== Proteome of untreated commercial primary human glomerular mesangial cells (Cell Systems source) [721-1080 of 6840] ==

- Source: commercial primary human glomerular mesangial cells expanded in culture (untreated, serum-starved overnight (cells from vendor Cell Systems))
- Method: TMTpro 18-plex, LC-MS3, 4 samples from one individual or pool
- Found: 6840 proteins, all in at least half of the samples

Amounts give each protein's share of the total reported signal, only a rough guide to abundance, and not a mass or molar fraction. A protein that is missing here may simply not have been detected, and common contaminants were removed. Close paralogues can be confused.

- DLD, Dihydrolipoyl dehydrogenase, mitochondrial	320 ppm
- RCN1, Reticulocalbin-1	320 ppm
- SEC63, Translocation protein SEC63 homolog	320 ppm
- SEC16A, Protein transport protein Sec16A	310 ppm
- GNS, N-acetylglucosamine-6-sulfatase	310 ppm
- XPNPEP1, Xaa-Pro aminopeptidase 1	310 ppm
- ZNF638, Zinc finger protein 638	310 ppm
- SLC3A2, Amino acid transporter heavy chain SLC3A2	310 ppm
- ALCAM, CD166 antigen	310 ppm
- TMEM43, Transmembrane protein 43	310 ppm
- PACSIN2, Protein kinase C and casein kinase substrate in neurons protein 2	310 ppm
- NAT10, RNA cytidine acetyltransferase	310 ppm
- AP1G1, AP-1 complex subunit gamma-1	310 ppm
- EPS15L1, Epidermal growth factor receptor substrate 15-like 1	310 ppm
- CNP, 2',3'-cyclic-nucleotide 3'-phosphodiesterase	310 ppm
- CYCS, Cytochrome c	310 ppm
- EIF2A, Eukaryotic translation initiation factor 2A	310 ppm
- FBN1, Fibrillin-1	310 ppm
- IDH3A, Isocitrate dehydrogenase [NAD] subunit alpha, mitochondrial	310 ppm
- AMPD2, AMP deaminase 2	310 ppm
- SCARB2, Lysosome membrane protein 2	310 ppm
- TOR1AIP1, Torsin-1A-interacting protein 1	310 ppm
- HSPH1, Heat shock protein 105 kDa	310 ppm
- S100A13, Protein S100-A13	310 ppm
- NME1, Nucleoside diphosphate kinase A	310 ppm
- MRE11, Double-strand break repair protein MRE11	310 ppm
- ATXN10, Ataxin-10	310 ppm
- PLOD2, Procollagen-lysine,2-oxoglutarate 5-dioxygenase 2	310 ppm
- RAB7A, Ras-related protein Rab-7a	310 ppm
- PDGFRA, Platelet-derived growth factor receptor alpha	310 ppm
- ATP6V1A, V-type proton ATPase catalytic subunit A	300 ppm
- SPATS2L, SPATS2-like protein	300 ppm
- DBNL, Drebrin-like protein	300 ppm
- RABEP1, Rab GTPase-binding effector protein 1	300 ppm
- RSU1, Ras suppressor protein 1	300 ppm
- SNRNP70, U1 small nuclear ribonucleoprotein 70 kDa	300 ppm
- PPP5C, Serine/threonine-protein phosphatase 5	300 ppm
- CNN1, Calponin-1	300 ppm
- PHLDB2, Pleckstrin homology-like domain family B member 2	300 ppm
- UTP20, Small subunit processome component 20 homolog	300 ppm
- FYCO1, FYVE and coiled-coil domain-containing protein 1	300 ppm
- SUN2, SUN domain-containing protein 2	300 ppm
- NAMPT, Nicotinamide phosphoribosyltransferase	300 ppm
- RO60, RNA-binding protein RO60	300 ppm
- ARHGDIA, Rho GDP-dissociation inhibitor 1	300 ppm
- CUL1, Cullin-1	300 ppm
- NEK9, Serine/threonine-protein kinase Nek9	300 ppm
- TPT1, Translationally-controlled tumor protein	300 ppm
- IDE, Insulin-degrading enzyme	300 ppm
- FBN2, Fibrillin-2	300 ppm
- CDC42BPA, Serine/threonine-protein kinase MRCK alpha	300 ppm
- DNAJC3, DnaJ homolog subfamily C member 3	300 ppm
- PSMC1, 26S proteasome regulatory subunit 4	300 ppm
- SNRPD2, Small nuclear ribonucleoprotein Sm D2	300 ppm
- CDC42, Cell division control protein 42 homolog	300 ppm
- DOCK7, Dedicator of cytokinesis protein 7	300 ppm
- AGL, Glycogen debranching enzyme	300 ppm
- PCYOX1, Prenylcysteine oxidase 1	300 ppm
- RAB3GAP1, Rab3 GTPase-activating protein catalytic subunit	300 ppm
- SLC1A5, Neutral amino acid transporter B(0)	300 ppm
- GEMIN5, Gem-associated protein 5	300 ppm
- EIF5, Eukaryotic translation initiation factor 5	290 ppm
- TCERG1, Transcription elongation regulator 1	290 ppm
- PEAK1, Inactive tyrosine-protein kinase PEAK1	290 ppm
- LGALS3, Galectin-3	290 ppm
- TMF1, TATA element modulatory factor	290 ppm
- ATP13A1, Endoplasmic reticulum transmembrane helix translocase	290 ppm
- SRP68, Signal recognition particle subunit SRP68	290 ppm
- TMED2, Transmembrane emp24 domain-containing protein 2	290 ppm
- CUL3, Cullin-3	290 ppm
- KRT8, Keratin, type II cytoskeletal 8	290 ppm
- ITPR3, Inositol 1,4,5-trisphosphate-gated calcium channel ITPR3	290 ppm
- NOTCH2, Neurogenic locus notch homolog protein 2	290 ppm
- GPX4, Phospholipid hydroperoxide glutathione peroxidase GPX4	290 ppm
- APPL2, DCC-interacting protein 13-beta	290 ppm
- PXDN, Peroxidasin homolog	290 ppm
- PFKL, ATP-dependent 6-phosphofructokinase, liver type	290 ppm
- KHDRBS1, KH domain-containing, RNA-binding, signal transduction-associated protein 1	290 ppm
- SARNP, SAP domain-containing ribonucleoprotein	290 ppm
- ERP44, Endoplasmic reticulum resident protein 44	290 ppm
- ASL, Argininosuccinate lyase	290 ppm
- FAM120A, Constitutive coactivator of PPAR-gamma-like protein 1	290 ppm
- SIPA1L1, Signal-induced proliferation-associated 1-like protein 1	290 ppm
- CTNND1, Catenin delta-1	290 ppm
- EIF2S2, Eukaryotic translation initiation factor 2 subunit 2	290 ppm
- EHD1, EH domain-containing protein 1	290 ppm
- PALLD, Palladin	290 ppm
- RPS13, Small ribosomal subunit protein uS15	290 ppm
- PAK2, Serine/threonine-protein kinase PAK 2	290 ppm
- RPL28, Large ribosomal subunit protein eL28	290 ppm
- SLC12A2, Solute carrier family 12 member 2	290 ppm
- MAT2A, S-adenosylmethionine synthase isoform type-2	290 ppm
- ERBIN, Erbin	290 ppm
- MYCBP2, E3 ubiquitin-protein ligase MYCBP2	290 ppm
- MCM6, DNA replication licensing factor MCM6	290 ppm
- GBP1, Guanylate-binding protein 1	290 ppm
- THRAP3, Thyroid hormone receptor-associated protein 3	290 ppm
- TBCB, Tubulin-folding cofactor B	290 ppm
- EXOSC10, Exosome complex component 10	290 ppm
- MAGED2, Melanoma-associated antigen D2	290 ppm
- DCTN3, Dynactin subunit 3	280 ppm
- HERC4, Probable E3 ubiquitin-protein ligase HERC4	280 ppm
- PSMA7, Proteasome subunit alpha type-7	280 ppm
- FAM114A1, Protein NOXP20	280 ppm
- CEP170, Centrosomal protein of 170 kDa	280 ppm
- OGA, Protein O-GlcNAcase	280 ppm
- SQOR, Sulfide:quinone oxidoreductase, mitochondrial	280 ppm
- BLVRA, Biliverdin reductase A	280 ppm
- PI4KA, Phosphatidylinositol 4-kinase alpha	280 ppm
- HNRNPF, Heterogeneous nuclear ribonucleoprotein F	280 ppm
- DHX29, ATP-dependent RNA helicase DHX29	280 ppm
- NDUFV1, NADH dehydrogenase [ubiquinone] flavoprotein 1, mitochondrial	280 ppm
- ALDH6A1, Methylmalonate-semialdehyde/malonate-semialdehyde dehydrogenase [acylating], mitochondrial	280 ppm
- BIRC6, Dual E2 ubiquitin-conjugating enzyme/E3 ubiquitin-protein ligase BIRC6	280 ppm
- MICAL1, [F-actin]-monooxygenase MICAL1	280 ppm
- LONP1, Lon protease homolog, mitochondrial	280 ppm
- RPL31, Large ribosomal subunit protein eL31	280 ppm
- NBAS, NBAS subunit of NRZ tethering complex	280 ppm
- SPECC1L, Cytospin-A	280 ppm
- POLR2A, DNA-directed RNA polymerase II subunit RPB1	280 ppm
- LUZP1, Leucine zipper protein 1	280 ppm
- USP47, Ubiquitin carboxyl-terminal hydrolase 47	280 ppm
- SF3A3, Splicing factor 3A subunit 3	280 ppm
- CD151, CD151 antigen	280 ppm
- SERPINB1, Leukocyte elastase inhibitor	280 ppm
- SNTB2, Beta-2-syntrophin	280 ppm
- SSRP1, FACT complex subunit SSRP1	280 ppm
- STAT2, Signal transducer and activator of transcription 2	280 ppm
- GOPC, Golgi-associated PDZ and coiled-coil motif-containing protein	280 ppm
- ACAA2, 3-ketoacyl-CoA thiolase, mitochondrial	280 ppm
- MYO1E, Unconventional myosin-Ie	280 ppm
- CEMIP, Cell migration-inducing and hyaluronan-binding protein	280 ppm
- PCOLCE, Procollagen C-endopeptidase enhancer 1	280 ppm
- DHX15, ATP-dependent RNA helicase DHX15	280 ppm
- ACOT9, Acyl-coenzyme A thioesterase 9, mitochondrial	280 ppm
- MAP4K5, Mitogen-activated protein kinase kinase kinase kinase 5	280 ppm
- GOT1, Aspartate aminotransferase, cytoplasmic	280 ppm
- CNN3, Calponin-3	270 ppm
- SUCLG1, Succinate--CoA ligase [ADP/GDP-forming] subunit alpha, mitochondrial	270 ppm
- SPAG9, C-Jun-amino-terminal kinase-interacting protein 4	270 ppm
- ZC3HAV1, Zinc finger CCCH-type antiviral protein 1	270 ppm
- RPL13, Large ribosomal subunit protein eL13	270 ppm
- FUBP3, Far upstream element-binding protein 3	270 ppm
- CTPS1, CTP synthase 1	270 ppm
- ACACA, Acetyl-CoA carboxylase 1	270 ppm
- CPPED1, Serine/threonine-protein phosphatase CPPED1	270 ppm
- RPL21, Large ribosomal subunit protein eL21	270 ppm
- EDC4, Enhancer of mRNA-decapping protein 4	270 ppm
- ARHGAP1, Rho GTPase-activating protein 1	270 ppm
- HBS1L, HBS1-like protein	270 ppm
- ATXN2L, Ataxin-2-like protein	270 ppm
- NLN, Neurolysin, mitochondrial	270 ppm
- RANBP1, Ran-specific GTPase-activating protein	270 ppm
- PRKAR2A, cAMP-dependent protein kinase type II-alpha regulatory subunit	270 ppm
- CCDC88A, Girdin	270 ppm
- NUP155, Nuclear pore complex protein Nup155	270 ppm
- TXN, Thioredoxin	270 ppm
- PRKG1, cGMP-dependent protein kinase 1	270 ppm
- CAPG, Macrophage-capping protein	270 ppm
- RPL15, Large ribosomal subunit protein eL15	270 ppm
- ATXN2, Ataxin-2	270 ppm
- XPO7, Exportin-7	270 ppm
- PTGS1, Prostaglandin G/H synthase 1	270 ppm
- TNS1, Tensin-1	270 ppm
- RPL35, Large ribosomal subunit protein uL29	270 ppm
- GPD2, Glycerol-3-phosphate dehydrogenase, mitochondrial	270 ppm
- HEATR1, HEAT repeat-containing protein 1	270 ppm
- RABGAP1, Rab GTPase-activating protein 1	270 ppm
- AHNAK2, Protein AHNAK2	270 ppm
- CRTAP, Cartilage-associated protein	270 ppm
- DDX27, Probable ATP-dependent RNA helicase DDX27	270 ppm
- EXOC5, Exocyst complex component 5	270 ppm
- RPL10A, Large ribosomal subunit protein uL1	270 ppm
- PLEKHO2, Pleckstrin homology domain-containing family O member 2	270 ppm
- CLIC4, Chloride intracellular channel protein 4	270 ppm
- ETF1, Eukaryotic peptide chain release factor subunit 1	270 ppm
- LPP, Lipoma-preferred partner	270 ppm
- SNX5, Sorting nexin-5	270 ppm
- YLPM1, YLP motif-containing protein 1	270 ppm
- MACROH2A1, Core histone macro-H2A.1	270 ppm
- EML4, Echinoderm microtubule-associated protein-like 4	270 ppm
- IARS2, Isoleucine--tRNA ligase, mitochondrial	270 ppm
- JUP, Junction plakoglobin	270 ppm
- PACS1, Phosphofurin acidic cluster sorting protein 1	270 ppm
- ACAT1, Acetyl-CoA acetyltransferase, mitochondrial	270 ppm
- NF1, Neurofibromin	270 ppm
- NAA15, N-alpha-acetyltransferase 15, NatA auxiliary subunit	270 ppm
- PUM3, Pumilio homolog 3	270 ppm
- NUP205, Nuclear pore complex protein Nup205	270 ppm
- GLO1, Lactoylglutathione lyase	270 ppm
- SRP72, Signal recognition particle subunit SRP72	260 ppm
- ECE1, Endothelin-converting enzyme 1	260 ppm
- ADD1, Alpha-adducin	260 ppm
- COLEC12, Collectin-12	260 ppm
- IQGAP3, Ras GTPase-activating-like protein IQGAP3	260 ppm
- GBE1, 1,4-alpha-glucan-branching enzyme	260 ppm
- PKN2, Serine/threonine-protein kinase N2	260 ppm
- ATP6V1C1, V-type proton ATPase subunit C 1	260 ppm
- DHRS4, Dehydrogenase/reductase SDR family member 4	260 ppm
- SH3BGRL3, SH3 domain-binding glutamic acid-rich-like protein 3	260 ppm
- GRHPR, Glyoxylate reductase/hydroxypyruvate reductase	260 ppm
- CLCC1, Chloride channel CLIC-like protein 1	260 ppm
- TBL2, Transducin beta-like protein 2	260 ppm
- USP9X, Ubiquitin carboxyl-terminal hydrolase 9X	260 ppm
- THOP1, Thimet oligopeptidase	260 ppm
- SGTA, Small glutamine-rich tetratricopeptide repeat-containing protein alpha	260 ppm
- LAP3, Cytosol aminopeptidase	260 ppm
- MSH2, DNA mismatch repair protein Msh2	260 ppm
- IPO9, Importin-9	260 ppm
- ECH1, Delta(3,5)-Delta(2,4)-dienoyl-CoA isomerase, mitochondrial	260 ppm
- ARHGEF2, Rho guanine nucleotide exchange factor 2	260 ppm
- SCFD1, Sec1 family domain-containing protein 1	260 ppm
- BCLAF1, Bcl-2-associated transcription factor 1	260 ppm
- AKR1A1, Aldo-keto reductase family 1 member A1	260 ppm
- APMAP, Adipocyte plasma membrane-associated protein	260 ppm
- NOC2L, Nucleolar complex protein 2 homolog	260 ppm
- RAB3GAP2, Rab3 GTPase-activating protein non-catalytic subunit	260 ppm
- SMU1, WD40 repeat-containing protein SMU1	260 ppm
- SF3B2, Splicing factor 3B subunit 2	260 ppm
- ATL3, Atlastin-3	260 ppm
- CUL2, Cullin-2	260 ppm
- UBE2N, Ubiquitin-conjugating enzyme E2 N	260 ppm
- PDIA5, Protein disulfide-isomerase A5	260 ppm
- TMOD3, Tropomodulin-3	260 ppm
- BAG3, BAG family molecular chaperone regulator 3	260 ppm
- PPID, Peptidyl-prolyl cis-trans isomerase D	260 ppm
- IDH3B, Isocitrate dehydrogenase [NAD] subunit beta, mitochondrial	260 ppm
- ARFGEF1, Brefeldin A-inhibited guanine nucleotide-exchange protein 1	260 ppm
- G3BP1, Ras GTPase-activating protein-binding protein 1	260 ppm
- RPAP3, RNA polymerase II-associated protein 3	260 ppm
- THOC5, THO complex subunit 5	260 ppm
- RAC1, Ras-related C3 botulinum toxin substrate 1	250 ppm
- PES1, Pescadillo homolog	250 ppm
- TBC1D15, TBC1 domain family member 15	250 ppm
- EFL1, Elongation factor-like GTPase 1	250 ppm
- PSMC4, 26S proteasome regulatory subunit 6B	250 ppm
- CFL2, Cofilin-2	250 ppm
- FBLN1, Fibulin-1	250 ppm
- AKAP13, A-kinase anchor protein 13	250 ppm
- TSG101, Tumor susceptibility gene 101 protein	250 ppm
- TPD52L2, Tumor protein D54	250 ppm
- VTA1, Vacuolar protein sorting-associated protein VTA1 homolog	250 ppm
- STXBP3, Syntaxin-binding protein 3	250 ppm
- AK2, Adenylate kinase 2, mitochondrial	250 ppm
- BAZ1B, Tyrosine-protein kinase BAZ1B	250 ppm
- RBM12, RNA-binding protein 12	250 ppm
- GSTM3, Glutathione S-transferase Mu 3	250 ppm
- UBFD1, Ubiquitin domain-containing protein UBFD1	250 ppm
- PARP14, Protein mono-ADP-ribosyltransferase PARP14	250 ppm
- AHSA1, Activator of 90 kDa heat shock protein ATPase homolog 1	250 ppm
- YWHAB, 14-3-3 protein beta/alpha	250 ppm
- HECTD1, E3 ubiquitin-protein ligase HECTD1	250 ppm
- RPL11, Large ribosomal subunit protein uL5	250 ppm
- PRDX3, Thioredoxin-dependent peroxide reductase, mitochondrial	250 ppm
- ADK, Adenosine kinase	250 ppm
- POLR1A, DNA-directed RNA polymerase I subunit RPA1	250 ppm
- SEC23IP, SEC23-interacting protein	250 ppm
- DNMBP, Dynamin-binding protein	250 ppm
- MAD1L1, Mitotic spindle assembly checkpoint protein MAD1	250 ppm
- TMEM214, Transmembrane protein 214	250 ppm
- BASP1, Brain acid soluble protein 1	250 ppm
- SLIT3, Slit homolog 3 protein	250 ppm
- RRM1, Ribonucleoside-diphosphate reductase large subunit	250 ppm
- ETFA, Electron transfer flavoprotein subunit alpha, mitochondrial	250 ppm
- CRNKL1, Crooked neck-like protein 1	250 ppm
- YWHAQ, 14-3-3 protein theta	250 ppm
- USP5, Ubiquitin carboxyl-terminal hydrolase 5	250 ppm
- GPC1, Glypican-1	250 ppm
- TNPO3, Transportin-3	250 ppm
- PMM2, Phosphomannomutase 2	250 ppm
- GNAS, Guanine nucleotide-binding protein G(s) subunit alpha isoforms XLas	250 ppm
- PPM1G, Protein phosphatase 1G	250 ppm
- DDX23, Probable ATP-dependent RNA helicase DDX23	250 ppm
- STOML2, Stomatin-like protein 2, mitochondrial	250 ppm
- TUBGCP2, Gamma-tubulin complex component 2	250 ppm
- LSS, Lanosterol synthase	250 ppm
- CAPRIN1, Caprin-1	240 ppm
- MCTS1, Malignant T-cell-amplified sequence 1	240 ppm
- HIP1, Huntingtin-interacting protein 1	240 ppm
- LUM, Lumican	240 ppm
- GAPVD1, GTPase-activating protein and VPS9 domain-containing protein 1	240 ppm
- DOCK10, Dedicator of cytokinesis protein 10	240 ppm
- LAMP1, Lysosome-associated membrane glycoprotein 1	240 ppm
- RRP12, RRP12-like protein	240 ppm
- WDR44, WD repeat-containing protein 44	240 ppm
- MTR, Methionine synthase	240 ppm
- CHAMP1, Chromosome alignment-maintaining phosphoprotein 1	240 ppm
- SERPINB8, Serpin B8	240 ppm
- ACO1, Cytoplasmic aconitate hydratase	240 ppm
- TJP2, Tight junction protein 2	240 ppm
- DHX30, ATP-dependent RNA helicase DHX30	240 ppm
- VPS8, Vacuolar protein sorting-associated protein 8 homolog	240 ppm
- RPL37A, Large ribosomal subunit protein eL43	240 ppm
- SUGT1, Protein SGT1 homolog	240 ppm
- EIF4B, Eukaryotic translation initiation factor 4B	240 ppm
- DNM2, Dynamin-2	240 ppm
- PDHB, Pyruvate dehydrogenase E1 component subunit beta, mitochondrial	240 ppm
- PTPN1, Tyrosine-protein phosphatase non-receptor type 1	240 ppm
- ARMC9, LisH domain-containing protein ARMC9	240 ppm
- BICD2, Protein bicaudal D homolog 2	240 ppm
- RAB34, Ras-related protein Rab-34	240 ppm
- NOP56, Nucleolar protein 56	240 ppm
- ELAVL1, ELAV-like protein 1	240 ppm
- PTGIS, Prostacyclin synthase	240 ppm
- ACAD9, Complex I assembly factor ACAD9, mitochondrial	240 ppm
- DPYSL3, Dihydropyrimidinase-related protein 3	240 ppm
- MTOR, Serine/threonine-protein kinase mTOR	240 ppm
- HNRNPH1, Heterogeneous nuclear ribonucleoprotein H	240 ppm
- NDUFA10, NADH dehydrogenase [ubiquinone] 1 alpha subcomplex subunit 10, mitochondrial	240 ppm
- RUFY1, RUN and FYVE domain-containing protein 1	240 ppm
- PRPF3, U4/U6 small nuclear ribonucleoprotein Prp3	240 ppm
- NELFB, Negative elongation factor B	240 ppm
- ITGA3, Integrin alpha-3	240 ppm
- FXR1, RNA-binding protein FXR1	240 ppm
- ANXA7, Annexin A7	240 ppm
- MRPL11, Large ribosomal subunit protein uL11m	240 ppm
- CMBL, Carboxymethylenebutenolidase homolog	240 ppm
- PHLDB1, Pleckstrin homology-like domain family B member 1	240 ppm
- RABGGTA, Geranylgeranyl transferase type-2 subunit alpha	240 ppm
- CCDC93, Coiled-coil domain-containing protein 93	240 ppm
- WASHC5, WASH complex subunit 5	240 ppm
- UBR5, E3 ubiquitin-protein ligase UBR5	240 ppm
- GULP1, PTB domain-containing engulfment adapter protein 1	240 ppm
- SEC13, Protein SEC13 homolog	240 ppm
- WFS1, Wolframin	240 ppm
- ITPR2, Inositol 1,4,5-trisphosphate-gated calcium channel ITPR2	240 ppm
- NAA10, N-alpha-acetyltransferase 10	240 ppm
- THYN1, Thymocyte nuclear protein 1	240 ppm
- VWA8, von Willebrand factor A domain-containing protein 8	230 ppm
- RPL27, Large ribosomal subunit protein eL27	230 ppm
- CLASP1, CLIP-associating protein 1	230 ppm
- EPS8, Epidermal growth factor receptor kinase substrate 8	230 ppm
- SYMPK, Symplekin	230 ppm
- SDHA, Succinate dehydrogenase [ubiquinone] flavoprotein subunit, mitochondrial	230 ppm
- API5, Apoptosis inhibitor 5	230 ppm
- ADD3, Gamma-adducin	230 ppm
- COG1, Conserved oligomeric Golgi complex subunit 1	230 ppm
- MANF, Mesencephalic astrocyte-derived neurotrophic factor	230 ppm
- KIF1C, Kinesin-like protein KIF1C	230 ppm
- DNM1, Dynamin-1	230 ppm
- UBE2L3, Ubiquitin-conjugating enzyme E2 L3	230 ppm
- RPA1, Replication protein A 70 kDa DNA-binding subunit	230 ppm
- UQCRC2, Cytochrome b-c1 complex subunit 2, mitochondrial	230 ppm
- CDKN2AIP, CDKN2A-interacting protein	230 ppm
- SPARC, SPARC	230 ppm
- NT5E, 5'-nucleotidase	230 ppm
- CCDC47, PAT complex subunit CCDC47	230 ppm
- STK10, Serine/threonine-protein kinase 10	230 ppm
- P3H3, Prolyl 3-hydroxylase 3	230 ppm
- ARHGEF17, Rho guanine nucleotide exchange factor 17	230 ppm
- ALDH2, Aldehyde dehydrogenase, mitochondrial	230 ppm
- EIF2AK4, eIF-2-alpha kinase GCN2	230 ppm
- NUP54, Nucleoporin p54	230 ppm
- LOXL2, Lysyl oxidase homolog 2	230 ppm
- TGOLN2, Trans-Golgi network integral membrane protein 2	230 ppm
- FDPS, Farnesyl pyrophosphate synthase	230 ppm
- PPP6R3, Serine/threonine-protein phosphatase 6 regulatory subunit 3	230 ppm
- RPS21, Small ribosomal subunit protein eS21	230 ppm
- PUF60, Poly(U)-binding-splicing factor PUF60	230 ppm
- TOP2B, DNA topoisomerase 2-beta	230 ppm